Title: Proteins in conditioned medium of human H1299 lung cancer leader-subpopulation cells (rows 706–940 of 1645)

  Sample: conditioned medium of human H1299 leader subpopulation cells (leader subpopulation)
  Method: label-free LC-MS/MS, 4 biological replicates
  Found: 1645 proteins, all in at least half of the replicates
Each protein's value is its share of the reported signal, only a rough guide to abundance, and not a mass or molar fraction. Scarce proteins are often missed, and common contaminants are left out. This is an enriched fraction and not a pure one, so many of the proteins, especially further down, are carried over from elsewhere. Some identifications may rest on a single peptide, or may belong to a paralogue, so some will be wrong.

rank	gene	accession	name	share (ppm)	found in	annotated in
706	SCRN1	Q12765	Secernin-1	170	4/4	cytoplasm
707	CSRP1	P21291	Cysteine and glycine-rich protein 1	170	4/4	nucleus
708	PSMC3	P17980	26S proteasome regulatory subunit 6A	170	4/4	cytoplasm and nucleus
709	CAPRIN1	Q14444	Caprin-1	170	4/4	cytoplasm and cytoplasmic ribonucleoprotein granule
710	EPRS1	P07814	Bifunctional glutamate/proline--tRNA ligase	170	4/4	cytoplasm and cytosol
711	LSM8	O95777	U6 snRNA-associated Sm-like protein LSm8	170	4/4	nucleus
712	PABPC4	Q13310	Polyadenylate-binding protein 4	170	4/4	cytoplasm
713	MAN1A1	P33908	Mannosyl-oligosaccharide 1,2-alpha-mannosidase IA	170	4/4	Golgi
714	GDI1	P31150	Rab GDP dissociation inhibitor alpha	170	4/4	cytoplasm and Golgi
715	FUBP1	Q96AE4	Far upstream element-binding protein 1	170	4/4	nucleus
716	MDK	P21741	Midkine	170	4/4	secreted
717	AP1M1	Q9BXS5	AP-1 complex subunit mu-1	170	4/4	Golgi and cytoplasmic vesicle
718	HEXA	P06865	Beta-hexosaminidase subunit alpha	170	4/4	lysosome
719	GRHPR	Q9UBQ7	Glyoxylate reductase/hydroxypyruvate reductase	170	4/4	
720	LYPLA1	O75608	Acyl-protein thioesterase 1	170	4/4	cytoplasm and cell membrane
721	RPL10	P27635	Large ribosomal subunit protein uL16	170	4/4	cytoplasm
722	FKBP5	Q13451	Peptidyl-prolyl cis-trans isomerase FKBP5	170	4/4	cytoplasm and nucleus
723	TATDN1	Q6P1N9	Deoxyribonuclease TATDN1	160	4/4	nucleus
724	NUDCD1	Q96RS6	NudC domain-containing protein 1	160	4/4	cytoplasm and nucleus
725	RPL7A	P62424	Large ribosomal subunit protein eL8	160	4/4	cytoplasm
726	SRM	P19623	Spermidine synthase	160	4/4	
727	PGM2	Q96G03	Phosphopentomutase	160	4/4	cytoplasm and cytosol
728	LMNB2	Q03252	Lamin-B2	160	4/4	nucleus
729	PSMC1	P62191	26S proteasome regulatory subunit 4	160	4/4	cytoplasm and nucleus
730	PSMD3	O43242	26S proteasome non-ATPase regulatory subunit 3	160	4/4	
731	CMPK1	P30085	UMP-CMP kinase	160	4/4	nucleus and cytoplasm
732	GNAI2	P04899	Guanine nucleotide-binding protein G(i) subunit alpha-2	160	4/4	cytoplasm and cytoskeleton
733	SRRT	Q9BXP5	Serrate RNA effector molecule homolog	160	4/4	nucleus and nucleoplasm
734	PNPO	Q9NVS9	Pyridoxine-5'-phosphate oxidase	160	3/4	
735	IARS1	P41252	Isoleucine--tRNA ligase, cytoplasmic	160	4/4	cytoplasm and cytosol
736	PUF60	Q9UHX1	Poly(U)-binding-splicing factor PUF60	160	4/4	nucleus
737	EFHD2	Q96C19	EF-hand domain-containing protein D2	160	4/4	membrane raft
738	PPP1R7	Q15435	Protein phosphatase 1 regulatory subunit 7	160	4/4	nucleus
739	PNP	P00491	Purine nucleoside phosphorylase	160	4/4	cytoplasm
740	DYNLRB1/DYNLRB2	Q9NP97	Dynein light chain roadblock-type 1	160	4/4	cytoplasm and cytoskeleton
741	PDE6D	O43924	Retinal rod rhodopsin-sensitive cGMP 3',5'-cyclic phosphodiesterase subunit delta	160	4/4	cytoplasm and cytosol
742	FUBP3	Q96I24	Far upstream element-binding protein 3	160	4/4	nucleus
743	TBCB	Q99426	Tubulin-folding cofactor B	160	4/4	cytoplasm and cytoskeleton
744	DDX17	Q92841	Probable ATP-dependent RNA helicase DDX17	160	4/4	nucleus and nucleolus
745	LRRFIP1	Q32MZ4	Leucine-rich repeat flightless-interacting protein 1	160	4/4	nucleus and cytoplasm
746	DNAJA2	O60884	DnaJ homolog subfamily A member 2	160	4/4	membrane
747	YARS1	P54577	Tyrosine--tRNA ligase, cytoplasmic	160	4/4	cytoplasm and nucleus
748	ANP32B	Q92688	Acidic leucine-rich nuclear phosphoprotein 32 family member B	160	4/4	nucleus and cytoplasm
749	RAD23A	P54725	UV excision repair protein RAD23 homolog A	150	4/4	nucleus
750	RPS15A	P62244	Small ribosomal subunit protein uS8	150	4/4	cytoplasm and nucleus
751	LSM2	Q9Y333	U6 snRNA-associated Sm-like protein LSm2	150	4/4	nucleus
752	NOP58	Q9Y2X3	Nucleolar protein 58	150	4/4	nucleus and nucleolus
753	SNRPA1	P09661	U2 small nuclear ribonucleoprotein A'	150	4/4	nucleus
754	DEK	P35659	Protein DEK	150	4/4	nucleus
755	PSMD2	Q13200	26S proteasome non-ATPase regulatory subunit 2	150	4/4	
756	DAZAP1	Q96EP5	DAZ-associated protein 1	150	4/4	cytoplasm and nucleus
757	RAB7A	P51149	Ras-related protein Rab-7a	150	4/4	cytoplasmic vesicle and phagosome membrane
758	RBX1	P62877	E3 ubiquitin-protein ligase RBX1	150	3/4	cytoplasm and nucleus
759	COCH	O43405	Cochlin	150	4/4	secreted and extracellular space
760	UBE2I	P63279	SUMO-conjugating enzyme UBC9	150	4/4	nucleus and cytoplasm
761	HSPA1L	P34931	Heat shock 70 kDa protein 1-like	150	4/4	
762	ANXA1	P04083	Annexin A1	150	3/4	nucleus and cytoplasm
763	PFDN2	Q9UHV9	Prefoldin subunit 2	150	4/4	nucleus and cytoplasm
764	SGCE	O43556	Epsilon-sarcoglycan	150	4/4	cell membrane and sarcolemma
765	MACROH2A1	O75367	Core histone macro-H2A.1	150	4/4	nucleus and chromosome
766	CRIP2	P52943	Cysteine-rich protein 2	150	3/4	
767	MMP2	P08253	72 kDa type IV collagenase	150	3/4	secreted and extracellular space
768	MAPK1IP1L	Q8NDC0	MAPK-interacting and spindle-stabilizing protein-like	150	4/4	
769	RPL11	P62913	Large ribosomal subunit protein uL5	150	4/4	nucleus and nucleolus
770	UBA2	Q9UBT2	SUMO-activating enzyme subunit 2	150	4/4	cytoplasm and nucleus
771	SSRP1	Q08945	FACT complex subunit SSRP1	150	4/4	nucleus and nucleolus
772	CAPNS1	P04632	Calpain small subunit 1	150	4/4	cytoplasm and cell membrane
773	MYH10	P35580	Myosin-10	150	4/4	cell projection and lamellipodium
774	SEC61B	P60468	Protein transport protein Sec61 subunit beta	150	4/4	endoplasmic reticulum
775	TMEM132A	Q24JP5	Transmembrane protein 132A	150	4/4	Golgi and endoplasmic reticulum
776	SUPT16H	Q9Y5B9	FACT complex subunit SPT16	150	4/4	nucleus and chromosome
777	PSMC5	P62195	26S proteasome regulatory subunit 8	150	4/4	cytoplasm and nucleus
778	ENSA	O43768	Alpha-endosulfine	150	4/4	cytoplasm
779	NMT1	P30419	Glycylpeptide N-tetradecanoyltransferase 1	140	4/4	cytoplasm and cytosol
780	CIAPIN1	Q6FI81	Anamorsin	140	4/4	cytoplasm and nucleus
781	GALNT7	Q86SF2	N-acetylgalactosaminyltransferase 7	140	4/4	Golgi
782	CPM	P14384	Carboxypeptidase M	140	4/4	cell membrane
783	DNAJB6	O75190	DnaJ homolog subfamily B member 6	140	3/4	cytoplasm and perinuclear region
784	CNN2	Q99439	Calponin-2	140	4/4	
785	PDGFC	Q9NRA1	Platelet-derived growth factor C	140	4/4	cytoplasm and cytosol
786	RANGAP1	P46060	Ran GTPase-activating protein 1	140	4/4	cytoplasm and nucleus
787	NIBAN2	Q96TA1	Protein Niban 2	140	4/4	cytoplasm and cytosol
788	MCM2	P49736	DNA replication licensing factor MCM2	140	4/4	nucleus and chromosome
789	MAT2B	Q9NZL9	Methionine adenosyltransferase 2 subunit beta	140	4/4	
790	EPB41L2	O43491	Band 4.1-like protein 2	140	4/4	cytoplasm and cytoskeleton
791	GET3	O43681	ATPase GET3	140	4/4	cytoplasm and endoplasmic reticulum
792	CARHSP1	Q9Y2V2	Calcium-regulated heat-stable protein 1	140	4/4	cytoplasm and p-body
793	PRPS2/PRPS1	P11908	Ribose-phosphate pyrophosphokinase 2	140	4/4	
794	SF3B3	Q15393	Splicing factor 3B subunit 3	140	4/4	nucleus
795	ARPC5	O15511	Actin-related protein 2/3 complex subunit 5	140	4/4	cytoplasm and cytoskeleton
796	GMPS	P49915	GMP synthase [glutamine-hydrolyzing]	140	4/4	cytoplasm and cytosol
797	DCTPP1	Q9H773	dCTP pyrophosphatase 1	140	4/4	mitochondrion and nucleus
798	MFGE8	Q08431	Lactadherin	140	4/4	membrane and secreted
799	IST1	P53990	IST1 homolog	140	4/4	cytoplasmic vesicle and cytoplasm
800	RPS13	P62277	Small ribosomal subunit protein uS15	140	4/4	cytoplasm and nucleus
801	ELAVL1	Q15717	ELAV-like protein 1	140	4/4	cytoplasm and nucleus
802	SH3KBP1	Q96B97	SH3 domain-containing kinase-binding protein 1	140	4/4	cytoplasm and cytoskeleton
803	PAFAH1B2	P68402	Platelet-activating factor acetylhydrolase IB subunit alpha2	140	4/4	cytoplasm
804	VBP1	P61758	Prefoldin subunit 3	140	4/4	cytoplasm and nucleus
805	PFAS	O15067	Phosphoribosylformylglycinamidine synthase	140	4/4	cytoplasm
806	TFPI2	P48307	Tissue factor pathway inhibitor 2	140	3/4	secreted
807	SYAP1	Q96A49	Synapse-associated protein 1	140	4/4	cytoplasm and perinuclear region
808	TSPYL5	Q86VY4	Testis-specific Y-encoded-like protein 5	140	4/4	
809	UFM1	P61960	Ubiquitin-fold modifier 1	140	4/4	nucleus and cytoplasm
810	MYH14	Q7Z406	Myosin-14	140	3/4	
811	RPS17	P08708	Small ribosomal subunit protein eS17	140	2/4	cytoplasm and nucleus
812	MYH2/MYH8/MYH13/…	Q9UKX2	Myosin-2	140	3/4	cytoplasm and myofibril
813	DDAH2	O95865	Putative hydrolase DDAH2	140	4/4	cytoplasm and mitochondrion
814	SNRPB2	P08579	U2 small nuclear ribonucleoprotein B''	140	4/4	nucleus
815	CRKL	P46109	Crk-like protein	140	4/4	
816	PSMC4	P43686	26S proteasome regulatory subunit 6B	140	4/4	cytoplasm and nucleus
817	HMGCS1	Q01581	Hydroxymethylglutaryl-CoA synthase, cytoplasmic	140	4/4	cytoplasm
818	PPP4R4	Q6NUP7	Serine/threonine-protein phosphatase 4 regulatory subunit 4	140	2/4	cytoplasm
819	CTSV	O60911	Cathepsin L2	140	4/4	lysosome
820	GRB2	P62993	Growth factor receptor-bound protein 2	140	4/4	nucleus and cytoplasm
821	ITGA3	P26006	Integrin alpha-3	130	4/4	cell membrane and cell projection
822	COPS6	Q7L5N1	COP9 signalosome complex subunit 6	130	4/4	nucleus and cytoplasm
823	TXNRD1	Q16881	Thioredoxin reductase 1, cytoplasmic	130	4/4	cytoplasm and nucleus
824	CARS1	P49589	Cysteine--tRNA ligase, cytoplasmic	130	4/4	cytoplasm
825	SF3B2	Q13435	Splicing factor 3B subunit 2	130	4/4	nucleus
826	MCM4	P33991	DNA replication licensing factor MCM4	130	4/4	nucleus and chromosome
827	UBE2D4/UBE2D2/UBE2D3/…	Q9Y2X8	Ubiquitin-conjugating enzyme E2 D4	130	4/4	
828	GGH	Q92820	Gamma-glutamyl hydrolase	130	4/4	secreted and extracellular space
829	RPL13A/RPL13AP3	P40429	Large ribosomal subunit protein uL13	130	3/4	cytoplasm
830	HNRNPL	P14866	Heterogeneous nuclear ribonucleoprotein L	130	4/4	nucleus and nucleoplasm
831	MANBA	O00462	Beta-mannosidase	130	4/4	lysosome
832	PITPNA	Q00169	Phosphatidylinositol transfer protein alpha isoform	130	4/4	cytoplasm and nucleus
833	PCLO	Q9Y6V0	Protein piccolo	130	4/4	presynaptic active zone
834	ELOC	Q15369	Elongin-C	130	3/4	nucleus
835	SUMO1P1/SUMO1	G2XKQ0	Small ubiquitin-related modifier 5	130	3/4	nucleus
836	EIF3H	O15372	Eukaryotic translation initiation factor 3 subunit H	130	4/4	cytoplasm
837	TCEA1	P23193	Transcription elongation factor A protein 1	130	4/4	nucleus
838	SPARC	P09486	SPARC	130	3/4	secreted and extracellular space
839	PSMC2	P35998	26S proteasome regulatory subunit 7	130	4/4	cytoplasm
840	G3BP2	Q9UN86	Ras GTPase-activating protein-binding protein 2	130	4/4	cytoplasm and stress granule
841	KTN1	Q86UP2	Kinectin	130	4/4	endoplasmic reticulum
842	DNM1L	O00429	Dynamin-1-like protein	130	4/4	cytoplasm and cytosol
843	PGM1	P36871	Phosphoglucomutase-1	130	4/4	cytoplasm
844	MAN1B1	Q9UKM7	Endoplasmic reticulum mannosyl-oligosaccharide 1,2-alpha-mannosidase	130	4/4	endoplasmic reticulum
845	HMGB2	P26583	High mobility group protein B2	130	4/4	nucleus and chromosome
846	EIF3A	Q14152	Eukaryotic translation initiation factor 3 subunit A	130	4/4	cytoplasm
847	PCBD1	P61457	Pterin-4-alpha-carbinolamine dehydratase	130	3/4	cytoplasm and nucleus
848	NHERF1	O14745	Na(+)/H(+) exchange regulatory cofactor NHE-RF1	130	4/4	cytoplasm and apical cell membrane
849	RRP9	O43818	U3 small nucleolar RNA-interacting protein 2	130	4/4	nucleus and nucleolus
850	THSD4	Q6ZMP0	Thrombospondin type-1 domain-containing protein 4	130	4/4	secreted and extracellular space
851	AP3B1	O00203	AP-3 complex subunit beta-1	130	4/4	cytoplasmic vesicle and clathrin-coated vesicle membrane
852	TCOF1	Q13428	Treacle protein	130	4/4	nucleus and nucleolus
853	ERAP1	Q9NZ08	Endoplasmic reticulum aminopeptidase 1	130	4/4	endoplasmic reticulum
854	SF3A1	Q15459	Splicing factor 3A subunit 1	130	4/4	nucleus
855	EWSR1	Q01844	RNA-binding protein EWS	130	3/4	nucleus and cytoplasm
856	DDAH1	O94760	N(G),N(G)-dimethylarginine dimethylaminohydrolase 1	130	4/4	
857	EIF2A	Q9BY44	Eukaryotic translation initiation factor 2A	130	4/4	
858	PARP1	P09874	Poly [ADP-ribose] polymerase 1	130	4/4	chromosome and nucleus
859	SLC2A1	P11166	Solute carrier family 2, facilitated glucose transporter member 1	130	3/4	cell membrane and melanosome
860	TNFRSF1A	P19438	Tumor necrosis factor receptor superfamily member 1A	130	3/4	cell membrane and Golgi
861	EIF3D	O15371	Eukaryotic translation initiation factor 3 subunit D	130	4/4	cytoplasm
862	LUC7L3	O95232	Luc7-like protein 3	130	4/4	nucleus
863	RCC2	Q9P258	Protein RCC2	130	4/4	nucleus and nucleolus
864	CAPN1	P07384	Calpain-1 catalytic subunit	130	4/4	cytoplasm and cell membrane
865	CHLSN	Q9BRJ6	Protein cholesin	130	4/4	secreted
866	PRKDC	P78527	DNA-dependent protein kinase catalytic subunit	130	4/4	nucleus and nucleolus
867	LASP1	Q14847	LIM and SH3 domain protein 1	130	4/4	cytoplasm and cell cortex
868	RAC1/RAC3/RAC2	P63000	Ras-related C3 botulinum toxin substrate 1	130	4/4	cell membrane and melanosome
869	DNPH1	O43598	5-hydroxymethyl-dUMP N-hydrolase	120	4/4	cytoplasm and nucleus
870	MAN2A1	Q16706	Alpha-mannosidase 2	120	4/4	Golgi
871	NANS	Q9NR45	N-acetylneuraminate-9-phosphate synthase	120	4/4	
872	ARPC5L	Q9BPX5	Actin-related protein 2/3 complex subunit 5-like protein	120	3/4	cytoplasm and cytoskeleton
873	PABPN1	Q86U42	Polyadenylate-binding protein 2	120	3/4	nucleus and cytoplasm
874	COPA	P53621	Coatomer subunit alpha	120	4/4	cytoplasm and Golgi
875	SGTA	O43765	Small glutamine-rich tetratricopeptide repeat-containing protein alpha	120	4/4	cytoplasm and nucleus
876	LTBP1	Q14766	Latent-transforming growth factor beta-binding protein 1	120	4/4	secreted and extracellular space
877	GNPDA2	Q8TDQ7	Glucosamine-6-phosphate deaminase 2	120	4/4	cytoplasm
878	RBM25	P49756	RNA-binding protein 25	120	4/4	nucleus and cytoplasm
879	GSPT1	P15170	Eukaryotic peptide chain release factor GTP-binding subunit ERF3A	120	4/4	
880	IGFBP6	P24592	Insulin-like growth factor-binding protein 6	120	4/4	secreted
881	NAA10	P41227	N-alpha-acetyltransferase 10	120	4/4	cytoplasm and nucleus
882	AKAP9	Q99996	A-kinase anchor protein 9	120	4/4	Golgi and cytoplasm
883	RPS9	P46781	Small ribosomal subunit protein uS4	120	4/4	cytoplasm and nucleus
884	KCNK18	Q7Z418	Potassium channel subfamily K member 18	120	4/4	cell membrane
885	SLC7A5	Q01650	Large neutral amino acids transporter small subunit 1	120	4/4	apical cell membrane and cell membrane
886	GMFB	P60983	Glia maturation factor beta	120	4/4	
887	AK1	P00568	Adenylate kinase isoenzyme 1	120	4/4	cytoplasm
888	PPP1CB	P62140	Serine/threonine-protein phosphatase PP1-beta catalytic subunit	120	4/4	cytoplasm and nucleus
889	HSPA13	P48723	Heat shock 70 kDa protein 13	120	4/4	microsome and endoplasmic reticulum
890	SEZ6L2	Q6UXD5	Seizure 6-like protein 2	120	4/4	cell membrane and endoplasmic reticulum
891	SUSD5	O60279	Sushi domain-containing protein 5	120	4/4	membrane
892	TPP1	O14773	Tripeptidyl-peptidase 1	120	4/4	lysosome and melanosome
893	FBXO2	Q9UK22	F-box only protein 2	120	4/4	cytoplasm and microsome membrane
894	VASP	P50552	Vasodilator-stimulated phosphoprotein	120	4/4	cytoplasm and cytoskeleton
895	LARS1	Q9P2J5	Leucine--tRNA ligase, cytoplasmic	120	4/4	cytoplasm
896	SRP9	P49458	Signal recognition particle 9 kDa protein	120	4/4	cytoplasm
897	NAP1L4	Q99733	Nucleosome assembly protein 1-like 4	120	4/4	nucleus and cytoplasm
898	ADAM9	Q13443	Disintegrin and metalloproteinase domain-containing protein 9	120	4/4	cell membrane and secreted
899	ARMT1	Q9H993	Damage-control phosphatase ARMT1	120	4/4	
900	EEF1E1	O43324	Eukaryotic translation elongation factor 1 epsilon-1	120	4/4	cytoplasm and cytosol
901	MDC1	Q14676	Mediator of DNA damage checkpoint protein 1	120	4/4	nucleus and chromosome
902	LACTB2	Q53H82	Endoribonuclease LACTB2	120	4/4	mitochondrion
903	PSMD4	P55036	26S proteasome non-ATPase regulatory subunit 4	120	4/4	
904	NUDT1	P36639	Oxidized purine nucleoside triphosphate hydrolase	120	4/4	cytoplasm and cytosol
905	MCM3	P25205	DNA replication licensing factor MCM3	120	4/4	nucleus and chromosome
906	NUCB2	P80303	Nucleobindin-2	110	4/4	Golgi and membrane
907	RAB1B	Q9H0U4	Ras-related protein Rab-1B	110	4/4	cytoplasm and membrane
908	CANT1	Q8WVQ1	Soluble calcium-activated nucleotidase 1	110	4/4	endoplasmic reticulum and Golgi
909	EIF4G1	Q04637	Eukaryotic translation initiation factor 4 gamma 1	110	4/4	cytoplasm and nucleus
910	PPM1G	O15355	Protein phosphatase 1G	110	4/4	cytoplasm and membrane
911	WDR77	Q9BQA1	Methylosome protein WDR77	110	4/4	nucleus and cytoplasm
912	SLC16A1	P53985	Monocarboxylate transporter 1	110	4/4	cell membrane and basolateral cell membrane
913	PREP	P48147	Prolyl endopeptidase	110	4/4	cytoplasm
914	BCAM	P50895	Basal cell adhesion molecule	110	4/4	cell membrane
915	UBE2M	P61081	NEDD8-conjugating enzyme Ubc12	110	4/4	
916	DDX1	Q92499	ATP-dependent RNA helicase DDX1	110	4/4	nucleus and cytoplasm
917	BLVRB	P30043	Flavin reductase (NADPH)	110	4/4	cytoplasm
918	SNX9	Q9Y5X1	Sorting nexin-9	110	4/4	cytoplasmic vesicle membrane and cell membrane
919	FEN1	P39748	Flap endonuclease 1	110	4/4	nucleus and nucleolus
920	KIF11	P52732	Kinesin-like protein KIF11	110	2/4	cytoplasm and cytoskeleton
921	HDLBP	Q00341	Vigilin	110	4/4	cytoplasm and nucleus
922	SEPTIN11	Q9NVA2	Septin-11	110	4/4	cytoplasm and cytoskeleton
923	ADK	P55263	Adenosine kinase	110	4/4	nucleus and cytoplasm
924	ADSL	P30566	Adenylosuccinate lyase	110	4/4	
925	PEG10	Q86TG7	Retrotransposon-derived protein PEG10	110	4/4	extracellular vesicle membrane and cytoplasm
926	CNPY2	Q9Y2B0	Protein canopy homolog 2	110	4/4	endoplasmic reticulum
927	LSM4	Q9Y4Z0	U6 snRNA-associated Sm-like protein LSm4	110	4/4	nucleus
928	AFDN	P55196	Afadin	110	4/4	cell junction and adherens junction
929	KIF5B	P33176	Kinesin-1 heavy chain	110	4/4	cytoplasm and cytoskeleton
930	PTK7	Q13308	Inactive tyrosine-protein kinase 7	110	4/4	membrane and cell junction
931	EFHD1	Q9BUP0	EF-hand domain-containing protein D1	110	3/4	mitochondrion
932	ARPP19	P56211	cAMP-regulated phosphoprotein 19	110	4/4	cytoplasm
933	TIGAR	Q9NQ88	Fructose-2,6-bisphosphatase TIGAR	110	4/4	cytoplasm and nucleus
934	CLINT1	Q14677	Clathrin interactor 1	110	4/4	cytoplasm and perinuclear region
935	GLG1	Q92896	Golgi apparatus protein 1	110	4/4	Golgi and cytoplasm
936	APOE	P02649	Apolipoprotein E	110	4/4	secreted and extracellular space
937	HIKESHI	Q53FT3	Protein Hikeshi	110	4/4	cytoplasm and cytosol
938	DR1	Q01658	Protein Dr1	110	4/4	nucleus
939	CAD	P27708	Multifunctional protein CAD	110	4/4	cytoplasm and nucleus
940	COPB2	P35606	Coatomer subunit beta'	110	4/4	cytoplasm and cytosol